Ccp84Ag, Ccp84Ag, Drosophila melanogaster

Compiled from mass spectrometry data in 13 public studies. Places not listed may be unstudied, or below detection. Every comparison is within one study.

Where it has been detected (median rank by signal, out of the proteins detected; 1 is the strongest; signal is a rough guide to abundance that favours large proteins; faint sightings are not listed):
- trachea [#39 of 700 (1 study)]
- prepupa [#680 of 6900 (1 study)]
- female reproductive tract [#690 of 1700 (1 study)]
- larva [#1400 of 5100 (2 studies, 1300 to 1500)]
- midgut [#970 of 2400 (1 study)]
- head [#1600 of 5300 (3 studies, 1100 to 1600)]
- male accessory gland [#900 of 1500 (1 study)]
- flight muscle [#1300 of 2200 (1 study)]
- whole body [#2700 of 4900 (2 studies, 2000 to 3400)]
- testis [#3200 of 5700 (1 study)]

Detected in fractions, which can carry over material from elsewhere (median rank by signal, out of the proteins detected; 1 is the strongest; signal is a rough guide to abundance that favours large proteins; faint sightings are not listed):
- embryo, nuclear matrix [#230 of 1300 (1 study)]

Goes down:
- whole third instar Drosophila melanogaster larvae; heterozygous dilp1 mutation vs mtDNA mutator alone: 1.8x (n=4)
- Drosophila melanogaster prepupae; Lsp2 knockdown vs control: 1.6x (n=6)

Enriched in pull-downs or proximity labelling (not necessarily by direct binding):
- co-immunoprecipitates from Drosophila melanogaster tissue; Sickie co-immunoprecipitation vs mCherry control: quantified only in Sickie pull-down (n=3)